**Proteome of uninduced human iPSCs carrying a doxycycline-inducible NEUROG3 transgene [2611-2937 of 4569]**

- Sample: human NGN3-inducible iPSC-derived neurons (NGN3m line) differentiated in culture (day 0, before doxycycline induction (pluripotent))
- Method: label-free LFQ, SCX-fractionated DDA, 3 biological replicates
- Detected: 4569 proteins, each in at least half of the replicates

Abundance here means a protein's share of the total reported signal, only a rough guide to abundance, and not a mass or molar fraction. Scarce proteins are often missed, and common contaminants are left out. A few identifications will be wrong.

gene	protein_id	protein	amount (ppm)	seen_in
ZNF462	Q96JM2	Zinc finger protein 462	37	3/3
EFL1	Q7Z2Z2	Elongation factor-like GTPase 1	37	3/3
SUGP1	Q8IWZ8	SURP and G-patch domain-containing protein 1	37	3/3
NCOR1	O75376	Nuclear receptor corepressor 1	37	3/3
DARS2	Q6PI48	Aspartate--tRNA ligase, mitochondrial	37	3/3
OSTF1	Q92882	Osteoclast-stimulating factor 1	37	3/3
GNS	P15586	N-acetylglucosamine-6-sulfatase	37	3/3
UTP3	Q9NQZ2	Something about silencing protein 10	37	3/3
CDH3	P22223	Cadherin-3	37	3/3
RAF1	P04049	RAF proto-oncogene serine/threonine-protein kinase	37	3/3
CFL2	Q9Y281	Cofilin-2	37	3/3
ARF6	P62330	ADP-ribosylation factor 6	37	3/3
TBPL1	P62380	TATA box-binding protein-like 1	37	3/3
TRAPPC2L	Q9UL33	Trafficking protein particle complex subunit 2-like protein	37	3/3
MEN1	O00255	Menin	37	3/3
SKIC3	Q6PGP7	Superkiller complex protein 3	37	3/3
VPS28	Q9UK41	Vacuolar protein sorting-associated protein 28 homolog	37	3/3
NDUFS7	O75251	NADH dehydrogenase [ubiquinone] iron-sulfur protein 7, mitochondrial	37	3/3
SMYD5	Q6GMV2	Protein-lysine N-trimethyltransferase SMYD5	37	3/3
HTT	P42858	Huntingtin	37	3/3
CDC20	Q12834	Cell division cycle protein 20 homolog	37	3/3
WDR74	Q6RFH5	WD repeat-containing protein 74	37	3/3
RPP40	O75818	Ribonuclease P protein subunit p40	37	3/3
HEATR3	Q7Z4Q2	HEAT repeat-containing protein 3	37	3/3
CDC40	O60508	Pre-mRNA-processing factor 17	37	3/3
INTS9	Q9NV88	Integrator complex subunit 9	37	3/3
PDCD2	Q16342	Programmed cell death protein 2	37	3/3
CNN1	P51911	Calponin-1	37	3/3
TBCC	Q15814	Tubulin-specific chaperone C	37	3/3
METTL14	Q9HCE5	N(6)-adenosine-methyltransferase non-catalytic subunit METTL14	37	3/3
HIP1	O00291	Huntingtin-interacting protein 1	37	3/3
ARFIP2	P53365	Arfaptin-2	37	3/3
SPARC	P09486	SPARC	37	3/3
SUMF2	Q8NBJ7	Inactive C-alpha-formylglycine-generating enzyme 2	36	3/3
SCAF11	Q99590	Protein SCAF11	36	3/3
DHX8	Q14562	ATP-dependent RNA helicase DHX8	36	3/3
MRPL43	Q8N983	Large ribosomal subunit protein mL43	36	3/3
ACADSB	P45954	Short/branched chain specific acyl-CoA dehydrogenase, mitochondrial	36	3/3
TSG101	Q99816	Tumor susceptibility gene 101 protein	36	3/3
PHC1	P78364	Polyhomeotic-like protein 1	36	3/3
RECQL5	O94762	ATP-dependent DNA helicase Q5	36	3/3
NUCB2	P80303	Nucleobindin-2	36	3/3
ACBD6	Q9BR61	Acyl-CoA-binding domain-containing protein 6	36	3/3
RWDD1	Q9H446	RWD domain-containing protein 1	36	3/3
LARS2	Q15031	Leucine--tRNA ligase, mitochondrial	36	3/3
BOD1L1	Q8NFC6	Biorientation of chromosomes in cell division protein 1-like 1	36	3/3
HGS	O14964	Hepatocyte growth factor-regulated tyrosine kinase substrate	36	3/3
CNOT10	Q9H9A5	CCR4-NOT transcription complex subunit 10	36	3/3
GMPR2	Q9P2T1	GMP reductase 2	36	3/3
CHD8	Q9HCK8	Chromodomain-helicase-DNA-binding protein 8	36	3/3
ECT2	Q9H8V3	Protein ECT2	36	3/3
STEEP1	Q9H5V9	STING ER exit protein	36	3/3
STK24	Q9Y6E0	Serine/threonine-protein kinase 24	36	3/3
NAF1	Q96HR8	H/ACA ribonucleoprotein complex non-core subunit NAF1	36	3/3
FTO	Q9C0B1	Alpha-ketoglutarate-dependent dioxygenase FTO	36	3/3
MRPL22	Q9NWU5	Large ribosomal subunit protein uL22m	36	3/3
INCENP	Q9NQS7	Inner centromere protein	36	3/3
NUDT16L1	Q9BRJ7	Tudor-interacting repair regulator protein	36	3/3
CDC25C	P30307	M-phase inducer phosphatase 3	36	3/3
SPCS2	Q15005	Signal peptidase complex subunit 2	36	3/3
SUOX	P51687	Sulfite oxidase, mitochondrial	36	3/3
FHOD1	Q9Y613	FH1/FH2 domain-containing protein 1	36	3/3
NMD3	Q96D46	60S ribosomal export protein NMD3	36	3/3
R3HDM1	Q15032	R3H domain-containing protein 1	36	3/3
ZNF622	Q969S3	Cytoplasmic 60S subunit biogenesis factor ZNF622	36	3/3
OSBPL9	Q96SU4	Oxysterol-binding protein-related protein 9	36	3/3
CDC34	P49427	Ubiquitin-conjugating enzyme E2 R1	36	3/3
PSME4	Q14997	Proteasome activator complex subunit 4	36	3/3
VAV2	P52735	Guanine nucleotide exchange factor VAV2	35	3/3
RBM6	P78332	RNA-binding protein 6	35	3/3
KATNB1	Q9BVA0	Katanin p80 WD40 repeat-containing subunit B1	35	3/3
PNISR	Q8TF01	Arginine/serine-rich protein PNISR	35	3/3
UBE3A	Q05086	Ubiquitin-protein ligase E3A	35	3/3
ARHGEF16	Q5VV41	Rho guanine nucleotide exchange factor 16	35	3/3
KIN	O60870	DNA/RNA-binding protein KIN17	35	3/3
TRMT5	Q32P41	tRNA (guanine(37)-N(1))-methyltransferase	35	3/3
TRUB1	Q8WWH5	Pseudouridylate synthase TRUB1	35	3/3
DAXX	Q9UER7	Death domain-associated protein 6	35	3/3
BAZ2A	Q9UIF9	Bromodomain adjacent to zinc finger domain protein 2A	35	3/3
INTS1	Q8N201	Integrator complex subunit 1	35	3/3
ATP6V1F	Q16864	V-type proton ATPase subunit F	35	3/3
MRPS26	Q9BYN8	Small ribosomal subunit protein mS26	35	3/3
CCDC134	Q9H6E4	Coiled-coil domain-containing protein 134	35	3/3
DDX41	Q9UJV9	Probable ATP-dependent RNA helicase DDX41	35	3/3
ETNK1	Q9HBU6	Ethanolamine kinase 1	35	3/3
NPC1	O15118	NPC intracellular cholesterol transporter 1	35	3/3
IDH3A	P50213	Isocitrate dehydrogenase [NAD] subunit alpha, mitochondrial	35	3/3
ATXN3	P54252	Ataxin-3	35	3/3
FOXO1	Q12778	Forkhead box protein O1	35	3/3
CAB39	Q9Y376	Calcium-binding protein 39	35	3/3
CTDP1	Q9Y5B0	RNA polymerase II subunit A C-terminal domain phosphatase	35	3/3
REPS1	Q96D71	RalBP1-associated Eps domain-containing protein 1	35	3/3
DUSP11	O75319	RNA/RNP complex-1-interacting phosphatase	35	3/3
SNCA	P37840	Alpha-synuclein	35	3/3
CUL2	Q13617	Cullin-2	35	3/3
CDCA2	Q69YH5	Cell division cycle-associated protein 2	35	3/3
SURF2	Q15527	Surfeit locus protein 2	35	2/3
NBN	O60934	Nibrin	35	3/3
DDX3Y	O15523	ATP-dependent RNA helicase DDX3Y	35	3/3
RAB12	Q6IQ22	Ras-related protein Rab-12	35	3/3
HRAS	P01112	GTPase HRas	35	3/3
UBL4A	P11441	Ubiquitin-like protein 4A	35	3/3
ANKFY1	Q9P2R3	Rabankyrin-5	35	3/3
MAPK8	P45983	Mitogen-activated protein kinase 8	35	3/3
GRWD1	Q9BQ67	Glutamate-rich WD repeat-containing protein 1	35	3/3
ERI1	Q8IV48	3'-5' exoribonuclease 1	35	3/3
ATG4B	Q9Y4P1	Cysteine protease ATG4B	35	3/3
CLPP	Q16740	ATP-dependent Clp protease proteolytic subunit, mitochondrial	35	3/3
GEMIN2	A0A3B3IU42	Gem-associated protein 2	35	3/3
MYO1E	Q12965	Unconventional myosin-Ie	35	3/3
DR1	Q01658	Protein Dr1	35	3/3
CORO7-PAM16	A0A0A6YYL4	Coronin	35	3/3
UBE2Q1	Q7Z7E8	Ubiquitin-conjugating enzyme E2 Q1	35	3/3
ANKRD17	O75179	Ankyrin repeat domain-containing protein 17	35	3/3
BRD2	P25440	Bromodomain-containing protein 2	35	3/3
MAP2K7	O14733	Dual specificity mitogen-activated protein kinase kinase 7	35	3/3
EED	O75530	Polycomb protein EED	35	3/3
MSH3	P20585	DNA mismatch repair protein Msh3	35	3/3
PPIL4	Q8WUA2	Peptidyl-prolyl cis-trans isomerase-like 4	34	3/3
ALG2	Q9H553	Alpha-1,3/1,6-mannosyltransferase ALG2	34	3/3
AURKB	Q96GD4	Aurora kinase B	34	3/3
SRBD1	Q8N5C6	S1 RNA-binding domain-containing protein 1	34	3/3
EIF4G3	O43432	Eukaryotic translation initiation factor 4 gamma 3	34	3/3
PIR	O00625	Pirin	34	3/3
TBC1D13	Q9NVG8	TBC1 domain family member 13	34	3/3
MZT2B/MZT2A	Q6NZ67	Mitotic-spindle organizing protein 2B	34	3/3
RIPK1	Q13546	Receptor-interacting serine/threonine-protein kinase 1	34	3/3
ANAPC1	Q9H1A4	Anaphase-promoting complex subunit 1	34	3/3
RFC5	P40937	Replication factor C subunit 5	34	3/3
DCPS	Q96C86	m7GpppX diphosphatase	34	3/3
YTHDC1	Q96MU7	YTH domain-containing protein 1	34	3/3
ARRB1	P49407	Beta-arrestin-1	34	3/3
PTGR1	Q14914	Prostaglandin reductase 1	34	3/3
GCC2	Q8IWJ2	GRIP and coiled-coil domain-containing protein 2	34	3/3
CDKAL1	Q5VV42	Threonylcarbamoyladenosine tRNA methylthiotransferase	34	3/3
AAAS	Q9NRG9	Aladin	34	3/3
BAG2	O95816	BAG family molecular chaperone regulator 2	34	3/3
DAPK3	O43293	Death-associated protein kinase 3	34	3/3
AAR2	Q9Y312	Protein AAR2 homolog	34	3/3
SINHCAF	Q9NP50	SIN3-HDAC complex-associated factor	34	3/3
CBX2	Q14781	Chromobox protein homolog 2	34	3/3
STX3	Q13277	Syntaxin-3	34	3/3
FRG1	Q14331	Protein FRG1	34	3/3
NECTIN2	Q92692	Nectin-2	34	3/3
UBE4A	Q14139	Ubiquitin conjugation factor E4 A	34	3/3
SHPK	Q9UHJ6	Sedoheptulokinase	34	3/3
EXOC2	Q96KP1	Exocyst complex component 2	34	3/3
TXLNG	Q9NUQ3	Gamma-taxilin	34	3/3
CDKN2AIP	Q9NXV6	CDKN2A-interacting protein	34	3/3
PIP4K2A	P48426	Phosphatidylinositol 5-phosphate 4-kinase type-2 alpha	34	3/3
TCF3	P15923	Transcription factor E2-alpha	34	3/3
RAB9A	P51151	Ras-related protein Rab-9A	34	3/3
PINX1	Q96BK5	PIN2/TERF1-interacting telomerase inhibitor 1	34	3/3
TBCD	Q9BTW9	Tubulin-specific chaperone D	34	3/3
CTSL	P07711	Procathepsin L	34	3/3
QRSL1	Q9H0R6	Glutamyl-tRNA(Gln) amidotransferase subunit A, mitochondrial	34	3/3
FHL1	Q13642	Four and a half LIM domains protein 1	34	3/3
DUSP3	P51452	Dual specificity protein phosphatase 3	34	3/3
RNF214	Q8ND24	RING finger protein 214	34	3/3
MCCC1	Q96RQ3	Methylcrotonoyl-CoA carboxylase subunit alpha, mitochondrial	34	3/3
MINPP1	Q9UNW1	Multiple inositol polyphosphate phosphatase 1	34	3/3
GSTK1	Q9Y2Q3	Glutathione S-transferase kappa 1	34	3/3
RBM33	Q96EV2	RNA-binding protein 33	34	3/3
CENPF	P49454	Centromere protein F	34	3/3
GOLGB1	Q14789	Golgin subfamily B member 1	34	3/3
MED1	Q15648	Mediator of RNA polymerase II transcription subunit 1	33	3/3
SPAG9	O60271	C-Jun-amino-terminal kinase-interacting protein 4	33	3/3
GNA13	Q14344	Guanine nucleotide-binding protein subunit alpha-13	33	3/3
RNF213	Q63HN8	E3 ubiquitin-protein ligase RNF213	33	2/3
MRPL16	Q9NX20	Large ribosomal subunit protein uL16m	33	3/3
GRPEL2	Q8TAA5	GrpE protein homolog 2, mitochondrial	33	3/3
POLB	P06746	DNA polymerase beta	33	3/3
TMX2	Q9Y320	Thioredoxin-related transmembrane protein 2	33	3/3
MAD2L2	Q9UI95	Mitotic spindle assembly checkpoint protein MAD2B	33	3/3
UGT8	Q16880	2-hydroxyacylsphingosine 1-beta-galactosyltransferase	33	3/3
MTCH1	Q9NZJ7	Mitochondrial carrier homolog 1	33	3/3
NOA1	Q8NC60	Nitric oxide-associated protein 1	33	3/3
EXOC3	O60645	Exocyst complex component 3	33	3/3
PIMREG	Q9BSJ6	Protein PIMREG	33	3/3
CTDSPL2	Q05D32	CTD small phosphatase-like protein 2	33	3/3
RAB3GAP1	Q15042	Rab3 GTPase-activating protein catalytic subunit	33	3/3
BRCA1	P38398	Breast cancer type 1 susceptibility protein	33	3/3
H3BN98	H3BN98	40S ribosomal protein S15a	33	3/3
BET1	O15155	BET1 homolog	33	3/3
FXR2	P51116	RNA-binding protein FXR2	33	3/3
NCK2	O43639	Cytoplasmic protein NCK2	33	3/3
TRIP13	Q15645	Pachytene checkpoint protein 2 homolog	33	3/3
TAF10	Q12962	Transcription initiation factor TFIID subunit 10	33	3/3
GNL3L	Q9NVN8	Guanine nucleotide-binding protein-like 3-like protein	33	3/3
BRCC3	P46736	Lys-63-specific deubiquitinase BRCC36	33	3/3
NDRG3	Q9UGV2	Protein NDRG3	33	3/3
EPS15	P42566	Epidermal growth factor receptor substrate 15	33	3/3
UBE4B	O95155	Ubiquitin conjugation factor E4 B	33	3/3
MCU	Q8NE86	Calcium uniporter protein, mitochondrial	33	3/3
LIN28B	Q6ZN17	Protein lin-28 homolog B	33	3/3
RIOK2	Q9BVS4	Serine/threonine-protein kinase RIO2	33	3/3
MRPS5	P82675	Small ribosomal subunit protein uS5m	33	3/3
SMAD4	Q13485	Mothers against decapentaplegic homolog 4	33	3/3
PGAM5	Q96HS1	Serine/threonine-protein phosphatase PGAM5, mitochondrial	33	3/3
TUBGCP2	Q9BSJ2	Gamma-tubulin complex component 2	33	3/3
PPM1B	O75688	Protein phosphatase 1B	33	3/3
UFL1	O94874	E3 UFM1-protein ligase 1	33	3/3
EAPP	Q56P03	E2F-associated phosphoprotein	33	3/3
TTC4	O95801	Tetratricopeptide repeat protein 4	33	3/3
GPHN	Q9NQX3	Gephyrin	33	3/3
SCAF8	Q9UPN6	SR-related and CTD-associated factor 8	33	3/3
M6PR	P20645	Cation-dependent mannose-6-phosphate receptor	33	2/3
ATRX	P46100	Transcriptional regulator ATRX	32	3/3
CD2BP2	O95400	CD2 antigen cytoplasmic tail-binding protein 2	32	3/3
CAMK2G	Q13555	Calcium/calmodulin-dependent protein kinase type II subunit gamma	32	3/3
ACBD7	Q8N6N7	Acyl-CoA-binding domain-containing protein 7	32	3/3
RRP8	O43159	Ribosomal RNA-processing protein 8	32	3/3
TRAPPC5	Q8IUR0	Trafficking protein particle complex subunit 5	32	3/3
NFS1	Q9Y697	Cysteine desulfurase	32	3/3
ZNF217	O75362	Zinc finger protein 217	32	3/3
NUDT1	P36639	Oxidized purine nucleoside triphosphate hydrolase	32	2/3
RSRC2	Q7L4I2	Arginine/serine-rich coiled-coil protein 2	32	3/3
C15orf38-AP3S2	A0A0A6YYH1	Arpin	32	3/3
PRKAR2A	P13861	cAMP-dependent protein kinase type II-alpha regulatory subunit	32	3/3
DHRS7	Q9Y394	Dehydrogenase/reductase SDR family member 7	32	3/3
DNAJC3	Q13217	DnaJ homolog subfamily C member 3	32	3/3
LARP4	Q71RC2	La-related protein 4	32	3/3
NAV1	Q8NEY1	Neuron navigator 1	32	3/3
KDM4A	O75164	Lysine-specific demethylase 4A	32	3/3
USP28	Q96RU2	Ubiquitin carboxyl-terminal hydrolase 28	32	3/3
EHMT1	Q9H9B1	Histone-lysine N-methyltransferase EHMT1	32	3/3
FGD4	Q96M96	FYVE, RhoGEF and PH domain-containing protein 4	32	3/3
RMDN3	Q96TC7	Regulator of microtubule dynamics protein 3	32	3/3
NDUFB3	O43676	NADH dehydrogenase [ubiquinone] 1 beta subcomplex subunit 3	32	3/3
ABRAXAS2	Q15018	BRISC complex subunit Abraxas 2	32	3/3
MAGI1	Q96QZ7	Membrane-associated guanylate kinase, WW and PDZ domain-containing protein 1	32	3/3
GCLM	P48507	Glutamate--cysteine ligase regulatory subunit	32	3/3
NELFE	P18615	Negative elongation factor E	32	3/3
POLR2H	P52434	DNA-directed RNA polymerases I, II, and III subunit RPABC3	32	3/3
DDX49	Q9Y6V7	Probable ATP-dependent RNA helicase DDX49	32	3/3
NCDN	Q9UBB6	Neurochondrin	32	3/3
SCLY	Q96I15	Selenocysteine lyase	32	3/3
TM9SF2	Q99805	Transmembrane 9 superfamily member 2	32	3/3
SLU7	O95391	Pre-mRNA-splicing factor SLU7	32	3/3
CTSB	P07858	Cathepsin B	32	3/3
HERC2	O95714	E3 ubiquitin-protein ligase HERC2	32	3/3
BLVRA	P53004	Biliverdin reductase A	32	3/3
AKAP8L	Q9ULX6	A-kinase anchor protein 8-like	32	3/3
PNKP	Q96T60	Bifunctional polynucleotide phosphatase/kinase	32	3/3
SMG6	Q86US8	Telomerase-binding protein EST1A	32	3/3
ZFAND6	Q6FIF0	AN1-type zinc finger protein 6	32	3/3
TARS2	Q9BW92	Threonine--tRNA ligase, mitochondrial	32	3/3
NELFCD	Q8IXH7	Negative elongation factor C/D	32	3/3
DSCC1	Q9BVC3	Sister chromatid cohesion protein DCC1	32	3/3
GPKOW	Q92917	G-patch domain and KOW motifs-containing protein	31	3/3
XPO4	Q9C0E2	Exportin-4	31	3/3
NOC4L	Q9BVI4	Nucleolar complex protein 4 homolog	31	3/3
RNASEH2C	Q8TDP1	Ribonuclease H2 subunit C	31	3/3
NIPBL	Q6KC79	Nipped-B-like protein	31	3/3
BUB1	O43683	Mitotic checkpoint serine/threonine-protein kinase BUB1	31	3/3
STRN3	Q13033	Striatin-3	31	3/3
TRAPPC8	Q9Y2L5	Trafficking protein particle complex subunit 8	31	3/3
ATP5F1EP2/ATP5F1E	Q5VTU8	ATP synthase subunit epsilon-like protein, mitochondrial	31	3/3
BAIAP2L1	Q9UHR4	BAR/IMD domain-containing adapter protein 2-like 1	31	3/3
HMGCL	P35914	Hydroxymethylglutaryl-CoA lyase, mitochondrial	31	3/3
PARD3	Q8TEW0	Partitioning defective 3 homolog	31	3/3
RBBP6	Q7Z6E9	E3 ubiquitin-protein ligase RBBP6	31	3/3
DAAM1	Q9Y4D1	Disheveled-associated activator of morphogenesis 1	31	3/3
MGA	Q8IWI9	MAX gene-associated protein	31	3/3
XRCC4	Q13426	DNA repair protein XRCC4	31	3/3
HSPBP1	Q9NZL4	Hsp70-binding protein 1	31	3/3
YEATS4	O95619	YEATS domain-containing protein 4	31	3/3
CIP2A	Q8TCG1	Protein CIP2A	31	3/3
ERCC6L	Q2NKX8	DNA excision repair protein ERCC-6-like	31	3/3
CAPG	P40121	Macrophage-capping protein	31	3/3
SSBP3/SSBP2	Q9BWW4	Single-stranded DNA-binding protein 3	31	3/3
DDX19B	Q9UMR2	ATP-dependent RNA helicase DDX19B	31	3/3
MACROH2A2	Q9P0M6	Core histone macro-H2A.2	31	3/3
STK3	Q13188	Serine/threonine-protein kinase 3	31	3/3
TST	Q16762	Thiosulfate sulfurtransferase	31	2/3
SUZ12	Q15022	Polycomb protein SUZ12	31	3/3
KNTC1	P50748	Kinetochore-associated protein 1	31	3/3
UBQLN4	Q9NRR5	Ubiquilin-4	31	3/3
TRAF2	Q12933	TNF receptor-associated factor 2	31	3/3
TRIP4	Q15650	Activating signal cointegrator 1	31	3/3
MRPL54	Q6P161	Large ribosomal subunit protein mL54	31	3/3
EIF2AK4	Q9P2K8	eIF-2-alpha kinase GCN2	31	3/3
GAPVD1	Q14C86	GTPase-activating protein and VPS9 domain-containing protein 1	31	3/3
RPS6KA1	Q15418	Ribosomal protein S6 kinase alpha-1	31	3/3
WBP4	O75554	WW domain-binding protein 4	31	3/3
AARSD1	Q9BTE6	Alanyl-tRNA editing protein Aarsd1	31	3/3
PHACTR4	Q8IZ21	Phosphatase and actin regulator 4	31	3/3
FSD1	Q9BTV5	Fibronectin type III and SPRY domain-containing protein 1	31	3/3
CNOT9	Q92600	CCR4-NOT transcription complex subunit 9	31	3/3
NCBP3	Q53F19	Nuclear cap-binding protein subunit 3	30	3/3
TMED5	Q9Y3A6	Transmembrane emp24 domain-containing protein 5	30	2/3
WASHC2C	Q9Y4E1	WASH complex subunit 2C	30	3/3
PWWP2A	Q96N64	PWWP domain-containing protein 2A	30	3/3
PML	P29590	Protein PML	30	3/3
ACAD8	Q9UKU7	Isobutyryl-CoA dehydrogenase, mitochondrial	30	3/3
PRPF38A	Q8NAV1	Pre-mRNA-splicing factor 38A	30	3/3
QSER1	Q2KHR3	Glutamine and serine-rich protein 1	30	3/3
CAAP1	Q9H8G2	Caspase activity and apoptosis inhibitor 1	30	3/3
PHF23	Q9BUL5	PHD finger protein 23	30	3/3
CMSS1	Q9BQ75	Protein CMSS1	30	3/3
ATP11C	Q8NB49	Phospholipid-transporting ATPase IG	30	3/3
TCF7L1	Q9HCS4	Transcription factor 7-like 1	30	3/3
SH3BGRL2	Q9UJC5	SH3 domain-binding glutamic acid-rich-like protein 2	30	3/3
SYT1	P21579	Synaptotagmin-1	30	3/3
PWP2	Q15269	Periodic tryptophan protein 2 homolog	30	3/3
TMA16	Q96EY4	Translation machinery-associated protein 16	30	3/3
SRPK2	P78362	SRSF protein kinase 2	30	3/3
TSC22D1	Q15714	TSC22 domain family protein 1	30	3/3
BCL2L13	Q9BXK5	Bcl-2-like protein 13	30	3/3
ABHD10	Q9NUJ1	Palmitoyl-protein thioesterase ABHD10, mitochondrial	30	3/3
ZNF687	Q8N1G0	Zinc finger protein 687	30	3/3
BPNT2	Q9NX62	Golgi-resident adenosine 3',5'-bisphosphate 3'-phosphatase	30	3/3
NFATC2IP	Q8NCF5	NFATC2-interacting protein	30	3/3
PDZD11	Q5EBL8	PDZ domain-containing protein 11	30	3/3
PCF11	O94913	Pre-mRNA cleavage complex 2 protein Pcf11	30	3/3
BAIAP2	Q9UQB8	BAR/IMD domain-containing adapter protein 2	30	3/3
GET4	Q7L5D6	Golgi to ER traffic protein 4 homolog	30	3/3
VPS45	Q9NRW7	Vacuolar protein sorting-associated protein 45	30	3/3
GOSR2	O14653	Golgi SNAP receptor complex member 2	30	3/3
OXA1L	Q15070	Mitochondrial inner membrane protein OXA1L	30	3/3
VPS72	Q15906	Vacuolar protein sorting-associated protein 72 homolog	30	3/3
KDM2A	Q9Y2K7	Lysine-specific demethylase 2A	30	3/3
RPIA	P49247	Ribose-5-phosphate isomerase	30	3/3
S100A10	P60903	Protein S100-A10	30	3/3
SCRIB	Q14160	Protein scribble homolog	30	3/3
SENP3	Q9H4L4	Sentrin-specific protease 3	30	3/3
SPTLC1	O15269	Serine palmitoyltransferase 1	30	3/3